Title: Protein content of mock-treated Caenorhabditis elegans lin-52(n771) L1 larvae (1 to 253 of 5062)

L1 larvae carrying the lin-52(n771) mutation were fed briefly, mock-irradiated and harvested six hours later for whole-animal label-free proteomics. LIN-52 is a core subunit of the DREAM complex. DREAM is a transcriptional repressor that, in worms, keeps germline genes silent in somatic cells, including many DNA-repair genes. The mutant therefore expresses some germline-like programs in its soma.

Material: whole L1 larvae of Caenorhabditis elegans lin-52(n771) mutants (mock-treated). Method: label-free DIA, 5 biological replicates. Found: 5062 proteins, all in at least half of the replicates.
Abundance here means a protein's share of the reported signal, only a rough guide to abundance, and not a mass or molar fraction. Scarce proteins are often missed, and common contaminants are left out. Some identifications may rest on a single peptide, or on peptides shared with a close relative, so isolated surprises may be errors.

1. act-5 (Actin): 7.6%
2. his-3 (Histone H2A): 3.5%
3. ant-1.1 (Adenine Nucleotide Translocator): 1.4%
4. ftt-2 (14-3-3 zeta): 1.2%
5. ndk-1 (Nucleoside diphosphate kinase): 1.2%
6. lec-1 (Galectin): 1.1%
7. rps-20 (Ribosomal Protein, Small subunit): 1%
8. lev-11 (Tropomyosin isoforms a/b/d/f): 0.94%
9. rps-18 (Ribosomal Protein, Small subunit): 0.93%
10. CELE_F44E5.4 (Heat shock protein 70): 0.89%
11. act-1/act-3/act-2/… (Actin-1): 0.88%
12. rpl-34 (Ribosomal Protein, Large subunit): 0.68%
13. par-5 (14-3-3-like protein 1): 0.65%
14. mlc-3 (Myosin, essential light chain): 0.64%
15. CELE_Y22D7AL.10 (10 kDa heat shock protein, mitochondrial): 0.64%
16. prdx-2 (Peroxiredoxin prdx-2): 0.58%
17. rps-24 (Ribosomal Protein, Small subunit): 0.58%
18. hsp-4/hsp-3 (Endoplasmic reticulum chaperone BiP homolog): 0.57%
19. hsp-60 (Chaperonin homolog Hsp-60, mitochondrial): 0.54%
20. ben-1 (Tubulin beta chain): 0.52%
21. rps-22 (Ribosomal Protein, Small subunit): 0.49%
22. F01G4.6 (Phosphate carrier protein, mitochondrial): 0.47%
23. tba-2 (Tubulin alpha-2 chain): 0.47%
24. rps-8 (Ribosomal Protein, Small subunit): 0.47%
25. gdh-1 (Glutamate dehydrogenase): 0.45%
26. rpl-32 (Ribosomal Protein, Large subunit): 0.44%
27. CELE_Y69A2AR.18 (F-ATPase gamma subunit): 0.42%
28. pat-10 (Paralysed Arrest at Two-fold): 0.42%
29. lec-6 (Galectin): 0.42%
30. rps-10 (Ribosomal Protein, Small subunit): 0.42%
31. nap-1 (Nucleosome Assembly Protein): 0.41%
32. CELE_R07H5.8 (Adenosine kinase): 0.4%
33. glrx-21 (Glutaredoxin domain-containing protein): 0.4%
34. rpl-30 (Ribosomal Protein, Large subunit): 0.4%
35. CELE_Y37E3.8 (Large ribosomal subunit protein uL15): 0.35%
36. attf-2 (AT hook Transcription Factor family): 0.35%
37. tnt-2 (TropoNin T): 0.34%
38. eat-6 (Sodium/potassium-transporting ATPase subunit alpha): 0.34%
39. ifb-2 (Intermediate filament protein ifb-2): 0.33%
40. vha-8 (V-type proton ATPase subunit E): 0.33%
41. myo-5 (MYOsin heavy chain structural genes): 0.33%
42. lec-3 (32 kDa beta-galactoside-binding lectin lec-3): 0.32%
43. atp-4 (ATP synthase subunit): 0.32%
44. rps-30 (40S ribosomal protein S30): 0.32%
45. CELE_F57B9.3 (RNA helicase): 0.32%
46. lec-2 (32 kDa GBP): 0.31%
47. hsp-3 (Heat shock 70 kDa protein C): 0.3%
48. pck-1 (Phosphoenolypyruvate CarboxyKinase): 0.3%
49. rpl-10a (Large ribosomal subunit protein uL1): 0.29%
50. rpl-14 (Ribosomal Protein, Large subunit): 0.29%
51. rps-6 (Small ribosomal subunit protein eS6): 0.28%
52. pdi-3 (Protein disulfide-isomerase): 0.27%
53. CELE_W08E12.7 (Peptidase M24 domain-containing protein): 0.27%
54. C06A8.3 (SXP/RAL-2 family protein Ani s 5-like cation-binding domain-containing protein): 0.26%
55. ucr-1 (Cytochrome b-c1 complex subunit 1, mitochondrial): 0.26%
56. atp-5 (ATP synthase subunit): 0.25%
57. spp-14 (SaPosin-like Protein family): 0.25%
58. tkt-1 (TransKeTolase homolog): 0.25%
59. tba-4 (Tubulin alpha chain): 0.24%
60. rla-2 (Ribosomal protein, Large subunit, Acidic (P1)): 0.24%
61. pab-1 (Polyadenylate-binding protein): 0.24%
62. idh-1 (Isocitrate dehydrogenase): 0.23%
63. clik-1 (CaLponIn-liKe proteins): 0.23%
64. alh-1 (ALdehyde deHydrogenase): 0.23%
65. lbp-9 (Lipid Binding Protein): 0.23%
66. pud-2.1 (Protein Up-regulated in Daf-2(Gf)): 0.22%
67. atp-3 (ATP synthase subunit): 0.22%
68. cpn-3 (Calponin-homology (CH) domain-containing protein): 0.22%
69. tba-7 (Tubulin alpha chain): 0.22%
70. ifc-2 (Intermediate filament protein ifc-2): 0.21%
71. rpl-3 (Large ribosomal subunit protein uL3): 0.21%
72. inf-1 (Eukaryotic initiation factor 4A): 0.21%
73. gfi-1 (GEI-4 (Four) Interacting protein): 0.2%
74. iff-1 (Eukaryotic translation initiation factor 5A-1): 0.2%
75. trap-4 (TRanslocon-Associated Protein): 0.2%
76. atp-1 (ATP synthase subunit alpha, mitochondrial): 0.2%
77. vig-1 (VIG (Drosophila Vasa Intronic Gene) ortholog): 0.19%
78. acer-1 (ACEtyl-CoA Regulator): 0.19%
79. gst-5 (Probable glutathione S-transferase 5): 0.19%
80. cmd-1 (Calmodulin): 0.19%
81. vgln-1 (ViGiLN homolog): 0.19%
82. CELE_ZC247.1 (63 kDa sperm flagellar membrane protein): 0.18%
83. CELE_Y44A6D.2 (Antitoxin): 0.18%
84. asb-2 (ATP synthase F(0) complex subunit B2, mitochondrial): 0.17%
85. acaa-2 (ACetyl-CoA Acyltransferase 2 homolog): 0.17%
86. dct-16 (DAF-16/FOXO Controlled, germline Tumor affecting): 0.17%
87. CELE_F29B9.11 (Cytochrome c oxidase polypeptide VIIc): 0.17%
88. hmg-1.1 (HMG box domain-containing protein): 0.17%
89. pes-9 (Patterned Expression Site): 0.17%
90. nsf-1 (Vesicle-fusing ATPase): 0.17%
91. rps-11 (Ribosomal Protein, Small subunit): 0.17%
92. pck-2 (Phosphoenolypyruvate CarboxyKinase): 0.17%
93. mdh-1 (Malate dehydrogenase, cytoplasmic): 0.16%
94. acdh-1 (Acyl CoA DeHydrogenase): 0.16%
95. arf-3 (ADP-Ribosylation Factor related): 0.16%
96. CELE_F10C1.8 (LTD domain-containing protein): 0.16%
97. fipr-21 (FIP (Fungus-Induced Protein) Related): 0.16%
98. tufm-1 (Elongation factor Tu homologue): 0.16%
99. hrp-2 (HnRNP A1 homolog): 0.15%
100. ril-1 (RNAi-Induced Longevity): 0.15%
101. gdi-1 (Rab GDP dissociation inhibitor): 0.15%
102. gtbp-1 (Ras GTPase-activating protein-binding protein gtbp-1): 0.15%
103. gpb-1 (Guanine nucleotide-binding protein subunit beta-1): 0.15%
104. anc-1 (Nuclear anchorage protein 1): 0.14%
105. fkb-2 (Peptidylprolyl isomerase): 0.14%
106. C07D8.6 (NADP-dependent oxidoreductase domain-containing protein): 0.14%
107. sec-61 (Yeast SEC homolog): 0.14%
108. spp-5 (SaPosin-like Protein family): 0.14%
109. CELE_W09C5.8 (Cytochrome c oxidase subunit 4): 0.14%
110. aqp-2 (AQuaPorin or aquaglyceroporin related): 0.14%
111. gsa-1 (G protein, Subunit Alpha): 0.14%
112. sca-1 (Calcium-transporting ATPase): 0.14%
113. CELE_T03F1.11 (EF-hand domain-containing protein): 0.14%
114. pfkb-1.1 (6-phosphofructo-2-kinase domain-containing protein): 0.13%
115. vab-10 (Calponin-homology (CH) domain-containing protein): 0.13%
116. alh-8 (Probable methylmalonate-semialdehyde/malonate-semialdehyde dehydrogenase [acylating], mitochondrial): 0.13%
117. C15H9.9 (Protein sleepless): 0.13%
118. spp-10 (SaPosin-like Protein family): 0.13%
119. hpo-18 (ATP synthase subunit epsilon, mitochondrial): 0.13%
120. ifa-1 (Intermediate filament protein ifa-1): 0.13%
121. CELE_F45H10.2 (Cytochrome b-c1 complex subunit 8): 0.13%
122. trap-1 (TRanslocon-Associated Protein): 0.12%
123. CELE_E02D9.1 (K Homology domain-containing protein): 0.12%
124. tsn-1 (Tudor Staphylococcal Nuclease homolog): 0.12%
125. abcf-2 (ABC transporter, class F): 0.12%
126. pab-2 (Polyadenylate-binding protein): 0.12%
127. imb-3 (IMportin Beta family): 0.12%
128. hacd-1 (Hydroxy-Acyl-CoA Dehydrogenase): 0.12%
129. isp-1 (Cytochrome b-c1 complex subunit Rieske, mitochondrial): 0.12%
130. ldh-1 (L-lactate dehydrogenase): 0.12%
131. hip-1 (Hsp-70 Interacting Protein homolog): 0.12%
132. lec-5 (Galectin): 0.12%
133. rab-1 (RAB family): 0.12%
134. sqd-1 (Homologous to Drosophila SQD (Squid) protein): 0.11%
135. cey-4 (C. Elegans Y-box): 0.11%
136. dct-18 (DAF-16/FOXO Controlled, germline Tumor affecting): 0.11%
137. CELE_R09B3.3 (RRM domain-containing protein): 0.11%
138. ifo-1 (Intermediate Filament Organize): 0.11%
139. gln-3 (Glutamine synthetase): 0.11%
140. tbb-1 (Tubulin beta chain): 0.11%
141. mct-6 (MonoCarboxylate Transporter family): 0.11%
142. asb-1 (ATP synthase F(0) complex subunit B1, mitochondrial): 0.11%
143. tba-1 (Tubulin alpha chain): 0.11%
144. npa-1 (Nematode Polyprotein Allergen related): 0.11%
145. CELE_R151.2 (ribose-phosphate diphosphokinase): 0.11%
146. plp-1 (Transcriptional activator plp-1): 0.1%
147. pmt-2 (Phosphoethanolamine N-methyltransferase 2): 0.1%
148. frm-1 (FERM domain (Protein4.1-ezrin-radixin-moesin) family): 0.1%
149. CELE_T24B8.3 (Prothymosin alpha): 0.1%
150. CELE_T23E7.2 (Aggrecan core protein): 0.1%
151. sod-1 (Superoxide dismutase [Cu-Zn]): 0.1%
152. gcn-1 (GCN (Yeast General Control Nondrepressible) homolog): 0.1%
153. cey-1 (C. Elegans Y-box): 0.1%
154. tars-1 (Threonine--tRNA ligase, cytoplasmic): 0.1%
155. cct-7 (Chaperonin Containing TCP-1): 0.1%
156. C44E4.4 (Lupus La protein): 0.1%
157. copa-1 (Coatomer subunit alpha): 0.1%
158. rpl-11.1 (Large ribosomal subunit protein uL5A): 0.099%
159. clec-63 (C-type LECtin): 0.098%
160. CELE_Y53G8AR.6 (SAP domain-containing protein): 0.098%
161. CELE_Y51F10.4 (Amino acid transporter transmembrane domain-containing protein): 0.098%
162. pyk-1 (Pyruvate kinase): 0.097%
163. C32F10.8 (alanine transaminase): 0.095%
164. C49F8.3 (Domain of unknown function DB domain-containing protein): 0.095%
165. gpi-1 (Glucose-6-phosphate isomerase): 0.094%
166. CELE_Y71F9AL.9 (CUE domain-containing protein): 0.094%
167. ogdh-1 (2-oxoglutarate dehydrogenase, mitochondrial): 0.093%
168. kars-1 (Lysine--tRNA ligase): 0.093%
169. nol-5 (NucleOLar protein): 0.092%
170. pbs-7 (Proteasome subunit beta): 0.092%
171. vha-16 (Vacuolar H ATPase): 0.092%
172. CELE_Y71H2AM.5 (Cytochrome oxidase c subunit VIb): 0.091%
173. CELE_F23C8.5 (Electron transfer flavoprotein subunit beta): 0.09%
174. eif-3.j (Eukaryotic Initiation Factor): 0.09%
175. CELE_F59C6.5 (NADH dehydrogenase [ubiquinone] 1 beta subcomplex subunit 10): 0.09%
176. cytb-5.2 (YTochrome B): 0.089%
177. pbs-2 (Proteasome subunit beta type): 0.089%
178. got-2.2 (Aspartate aminotransferase): 0.089%
179. ddx-17 (DEAD boX helicase homolog): 0.088%
180. fkb-1 (Peptidylprolyl isomerase): 0.088%
181. dhs-28 (DeHydrogenases, Short chain): 0.087%
182. fkb-6 (Peptidylprolyl isomerase): 0.087%
183. C34E7.4 (GM2 Activator Protein family member): 0.086%
184. tald-1 (Transaldolase): 0.085%
185. CELE_R04B5.11 (Transposase): 0.085%
186. spc-1 (SPeCtrin): 0.084%
187. nit-1 (NITrilase): 0.084%
188. let-767 (Very-long-chain 3-oxooacyl-coA reductase let-767): 0.084%
189. cct-8 (T-complex protein 1 subunit theta): 0.084%
190. C35B1.5 (Thioredoxin domain-containing protein): 0.084%
191. CELE_K08E3.5 (UTP--glucose-1-phosphate uridylyltransferase): 0.084%
192. erm-1 (Moesin/ezrin/radixin homolog 1): 0.083%
193. gpdh-2 (Probable glycerol-3-phosphate dehydrogenase 2): 0.083%
194. CELE_Y37E3.17 (Dimethylglycine dehydrogenase, mitochondrial): 0.083%
195. his-2 (Histone H3): 0.083%
196. ola-1 (Obg-like ATPase 1): 0.081%
197. sgt-1 (Small Glutamine-rich Tetratrico repeat protein): 0.081%
198. sacy-1 (Vasa-and Belle-like Helicase): 0.081%
199. gpc-2 (G Protein, Gamma subunit): 0.079%
200. pccb-1 (Propionyl Coenzyme A Carboxylase Beta subunit): 0.079%
201. dnj-29 (DNaJ domain (Prokaryotic heat shock protein)): 0.078%
202. eif-1.a (Eukaryotic Initiation Factor): 0.078%
203. C02D5.4 (Glutathione S-transferase omega): 0.077%
204. CELE_F52A8.1 (Uncharacterized protein): 0.077%
205. gpx-2 (Glutathione peroxidase 2): 0.076%
206. nex-1 (Annexin): 0.076%
207. eps-8 (EPS (Human endocytosis) related): 0.076%
208. gars-1 (Glycine--tRNA ligase): 0.076%
209. nduf-2.2 (NADH Ubiquinone oxidoreductase Fe-S protein): 0.076%
210. nep-17 (NEPrilysin metallopeptidase family): 0.075%
211. CELE_K08D12.3 (CCHC-type domain-containing protein): 0.074%
212. CELE_F13C5.2 (Bromo domain-containing protein): 0.074%
213. fkb-5 (Peptidylprolyl isomerase): 0.074%
214. CELE_T22F3.3 (Alpha-1,4 glucan phosphorylase): 0.073%
215. sup-26 (SUPpressor): 0.073%
216. pdha-1 (Probable pyruvate dehydrogenase E1 component subunit alpha, mitochondrial): 0.073%
217. spe-5 (V-type proton ATPase subunit B 2): 0.073%
218. pars-1 (Prolyl Amino-acyl tRNA Synthetase): 0.072%
219. asp-2 (ASpartyl Protease): 0.072%
220. gst-10 (Glutathione S-transferase P 10): 0.072%
221. CELE_Y39G8B.1 (NADP-dependent oxidoreductase domain-containing protein): 0.071%
222. CELE_F44E5.1 (ATP synthase subunit e, mitochondrial): 0.071%
223. ttr-17 (TransThyretin-Related family domain): 0.07%
224. acdh-12 (Acyl CoA DeHydrogenase): 0.07%
225. cct-6 (T-complex protein 1 subunit zeta): 0.069%
226. fasn-1 (Fatty Acid SyNthase): 0.068%
227. car-1 (Protein LSM14 homolog car-1): 0.068%
228. chdp-1 (Calponin homology domain-containing protein): 0.068%
229. rps-29 (Ribosomal Protein, Small subunit): 0.068%
230. B0334.3 (2-hydroxyacyl-CoA lyase): 0.067%
231. CELE_K03E5.2 (CaLponIn-liKe proteins): 0.067%
232. CELE_Y43F4B.5 (Phosphoglucomutase-2): 0.067%
233. npp-9 (Nuclear Pore complex Protein): 0.066%
234. CELE_Y54F10AM.5 (NADH dehydrogenase [ubiquinone] 1 alpha subcomplex subunit 8): 0.066%
235. ucr-11 (Ubiquinol-Cytochrome c oxidoReductase complex): 0.066%
236. CELE_F45H10.3 (NADH dehydrogenase [ubiquinone] 1 alpha subcomplex subunit 7): 0.066%
237. mrpl-12 (Mitochondrial Ribosomal Protein, Large): 0.066%
238. CELE_T08H10.1 (NADP-dependent oxidoreductase domain-containing protein): 0.065%
239. sto-1/unc-1/sto-4/… (Stomatin-1): 0.065%
240. sdha-2 (Succinate dehydrogenase [ubiquinone] flavoprotein subunit, mitochondrial): 0.064%
241. CELE_Y57A10A.26 (GST N-terminal domain-containing protein): 0.064%
242. ctl-1 (Catalase-2): 0.064%
243. uba-1 (UBA (Human ubiquitin) related): 0.064%
244. ech-1.1 (Enoyl-CoA Hydratase): 0.064%
245. CELE_F36A2.7 (Cytochrome c oxidase subunit 4): 0.064%
246. ucr-2.1 (Ubiquinol-Cytochrome c oxidoReductase complex): 0.064%
247. CELE_R04F11.2 (ATP synthase F(0) complex subunit e, mitochondrial): 0.064%
248. acdh-3 (Acyl CoA DeHydrogenase): 0.063%
249. CELE_Y63D3A.7 (NADH dehydrogenase [ubiquinone] 1 alpha subcomplex subunit 2): 0.063%
250. his-11/his-41/his-48/… (Histone H2B 1): 0.063%
251. lec-9 (Galectin): 0.063%
252. mbf-1 (MBF (Multiprotein bridging factor) transcriptional coactivator): 0.063%
253. C06G3.5 (adenosine deaminase): 0.063%

In broad outline this resembles a wild-type larva. Actin, histone H2A, the ADP/ATP translocator, 14-3-3 proteins and nucleoside diphosphate kinase lead, and ribosomal subunits, muscle tropomyosin and galectins follow.